== Proteins of the adult mouse olfactory bulb [1-280 of 6730] ==

Olfactory bulbs were taken from adult mice with floxed Atxn2l alleles, with or without a tamoxifen-inducible CamK2a-promoter Cre. All animals received tamoxifen at 2–3 months and were sampled at about 9 months. Both genotypes are pooled here to describe the tissue.

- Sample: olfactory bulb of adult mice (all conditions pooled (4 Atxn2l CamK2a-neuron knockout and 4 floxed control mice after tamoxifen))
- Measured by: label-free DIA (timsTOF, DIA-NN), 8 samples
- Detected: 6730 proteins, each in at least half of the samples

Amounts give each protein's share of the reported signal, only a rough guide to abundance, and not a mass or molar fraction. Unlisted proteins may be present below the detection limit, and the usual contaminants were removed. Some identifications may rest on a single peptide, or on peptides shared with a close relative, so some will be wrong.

TPI1: 1.3%; ATP5F1A: 1.3%; STXBP1: 0.94%; ATP1A3: 0.91%; YWHAZ: 0.83%; TUBB4B: 0.72%, detected in 7 of 8; YWHAE: 0.7%; ALDOA: 0.61%; ATP5F1B: 0.58%; HSPA8: 0.54%; CFL1: 0.52%; ATP6V1E1: 0.5%; NCAM1: 0.45%.
STX1B: 0.45%; VDAC1: 0.44%; ATP1B1: 0.42%; ENO1: 0.4%; COX6C: 0.39%; VDAC2: 0.38%; ATP1A2: 0.36%; SYT1: 0.35%; NSF: 0.34%; SYP: 0.34%; ATP6V1A: 0.33%; DNM1: 0.32%; ENO2: 0.32%.
RAB3A: 0.32%; SLC1A2: 0.31%; YWHAQ: 0.31%; PACSIN1: 0.29%; HSPD1: 0.29%; CLTC: 0.29%; TUBB3: 0.29%; YWHAG: 0.28%; MBP: 0.28%; NDUFA4: 0.26%; GNAO1: 0.26%; SPTAN1: 0.26%; GPI: 0.25%.
MDH1: 0.25%; AP2B1: 0.25%; ACO2: 0.25%; CLTB: 0.24%; PGK1: 0.24%; PLP1: 0.24%; SYN1: 0.23%; CNP: 0.23%; CALB2: 0.23%; PRDX1: 0.23%; CKB: 0.23%; ATP6V1B2: 0.22%; HK1: 0.22%.
YWHAH: 0.22%; PKM: 0.22%; GOT1: 0.22%; MAP1B: 0.21%; ATP5F1C: 0.21%; MDH2: 0.21%; TUBB2B: 0.21%; SPTBN1: 0.21%; SNAP25: 0.21%; ATP1B2: 0.21%; DSTN: 0.21%; STX1A: 0.21%; DPYSL2: 0.2%.
IMPA1: 0.2%; ATP1A1: 0.2%; TUBB4A: 0.2%; UQCRB: 0.2%; ENO3: 0.2%; MIF: 0.2%; ATP6V0A1: 0.2%; IDH3A: 0.19%; H4C16: 0.19%; HSP90AA1: 0.19%; HNRNPA2B1: 0.19%; GLUL: 0.19%; GSTM5: 0.18%.
SH3GL2: 0.18%; VSNL1: 0.18%; GAPDH: 0.18%; NAPB: 0.18%; CAMK2A: 0.18%; PCP4: 0.18%; CYCS: 0.18%; ATP6V1H: 0.18%; MAPT: 0.17%; PFN2: 0.17%; PAFAH1B1: 0.17%; ATP6V0D1: 0.17%; LDHB: 0.17%.
SUCLG1: 0.17%; EEF2: 0.16%; ALB: 0.16%; SRR: 0.16%; SUCLG2: 0.16%; NDUFV1: 0.16%; UQCRC1: 0.16%; STIP1: 0.16%; S100A5: 0.16%; NDUFS5: 0.16%; SNAP91: 0.16%; RAN: 0.16%; VDAC3: 0.16%.
NONO: 0.16%; ATP5PB: 0.15%; HNRNPD: 0.15%; GNB1: 0.15%; DLD: 0.15%; PEBP1: 0.15%; CALR: 0.15%; NDUFB10: 0.15%; GOT2: 0.15%; MAP2: 0.15%; PPIA: 0.15%; ATP2B2: 0.15%; HNRNPU: 0.14%.
RHOA: 0.14%; SEPTIN7: 0.14%; NEFL: 0.14%; ALDOC: 0.14%; NEFM: 0.14%; NME1: 0.14%; CAMK2B: 0.14%; UQCRC2: 0.14%; NDRG2: 0.14%; RPS3A: 0.14%; SLC17A7: 0.14%; HNRNPAB: 0.13%; TUBB: 0.13%.
GAD2: 0.13%; RPS14: 0.13%; COX5B: 0.13%; COX6B1: 0.13%; RTN3: 0.13%; ADD1: 0.13%; IDH3G: 0.13%; EWSR1: 0.13%; PDHA1: 0.13%; GLS: 0.12%; QDPR: 0.12%; PPP3CA: 0.12%; CANX: 0.12%.
CPNE6: 0.12%; ACTR2: 0.12%; AP2M1: 0.12%; GNG4: 0.12%; UBA1: 0.12%; IDH3B: 0.12%; MAPK1: 0.12%; EPB41L3: 0.12%; RHOB: 0.12%; HNRNPL: 0.12%; SDHA: 0.12%; PGAM1: 0.12%; CRMP1: 0.12%.
CAPZB: 0.12%; AHCYL1: 0.12%; UCHL1: 0.12%; GNB2: 0.12%; MAP2K1: 0.12%; SEPTIN11: 0.11%; ATP2B1: 0.11%; SUCLA2: 0.11%; NDUFS1: 0.11%; PDHB: 0.11%; GRB2: 0.11%; PTGES3: 0.11%; MT1F: 0.11%.
CORO1C: 0.11%; NDUFS2: 0.11%; CNTN1: 0.11%; CA2: 0.11%; CAMK2D: 0.11%; FTH1: 0.11%; SLC25A12: 0.11%; MACROH2A1: 0.11%; NDRG3: 0.11%; AP2S1: 0.11%; RPL34: 0.11%; PPP2R1A: 0.1%; DNM1L: 0.1%.
SCAMP5: 0.1%; VCP: 0.1%; GLUD1: 0.1%; H1-0: 0.1%; GSTP1: 0.1%; TNR: 0.1%; SYN2: 0.1%; ANXA5: 0.1%; HSPA5: 0.1%; RPL7A: 0.1%; DLST: 0.1%; ACTN4: 0.1%; PPM1E: 0.1%.
ACTN1: 0.099%; PLCB1: 0.099%; CPLX2: 0.099%; HPRT1: 0.099%; DYNLRB1: 0.099%; SLC25A22: 0.098%; PRDX5: 0.098%; TUFM: 0.098%; AHCY: 0.098%; SLC25A3: 0.098%; MAPRE3: 0.098%; LMNB1: 0.098%; CSRP1: 0.097%.
RPS12: 0.097%; SARS1: 0.096%; SEPTIN3: 0.096%; NDUFS4: 0.095%; CLTA: 0.094%; HSPA9: 0.094%; ARPC2: 0.093%; PCBP1: 0.093%; RPS6: 0.092%; MAP1A: 0.092%; RPL10: 0.092%; INA: 0.092%; HNRNPA3: 0.092%.
MARCKS: 0.092%; ATP5ME: 0.092%; SLC12A5: 0.091%; CCT3: 0.091%; GNAI1: 0.091%; YWHAB: 0.09%; TAGLN3: 0.09%; HSP90AB1: 0.09%; MAP6: 0.09%; HNRNPDL: 0.09%; ABAT: 0.09%; GDI1: 0.09%; ATP2B3: 0.089%.
RAC1: 0.089%; RAB7A: 0.089%; HNRNPK: 0.088%; CAP1: 0.088%; SCRN1: 0.088%; SOD2: 0.088%; COTL1: 0.087%; PRDX3: 0.086%; NTM: 0.086%; RPL35: 0.086%; IMMT: 0.086%; RAB2A: 0.085%; SLC25A5: 0.085%.
NCL: 0.085%; ATP4A: 0.085%, detected in 5 of 8; RPS23: 0.085%; NDUFV2: 0.084%; OTUB1: 0.083%; GNAL: 0.083%; ANK2: 0.082%; MYH10: 0.082%; NLRX1: 0.081%; DLAT: 0.081%; DCLK1: 0.081%; PFKM: 0.081%; RPL32: 0.081%.
RAP1GDS1: 0.081%; ADD2: 0.08%; CISD1: 0.08%; CCT8: 0.08%; PURA: 0.08%; ATP6V1G2: 0.079%; MATR3: 0.079%; CCT2: 0.079%; CAMKV: 0.079%; CMPK1: 0.079%; KHDRBS1: 0.078%; NAPA: 0.078%; ACOT7: 0.077%.
PHYHIPL: 0.077%; KIAA0513 (KIAA0513): 0.077%; GPD1L: 0.077%; DYNC1H1: 0.077%; LDHA: 0.077%; RPS3: 0.076%; RPL23A: 0.076%.

Besides the glycolytic, mitochondrial and synaptic proteins common to brain tissue, NCAM1 ranks high, as does calretinin (CALB2), which marks many olfactory bulb interneurons. Creatine kinase B and PRDX1 also appear near the top.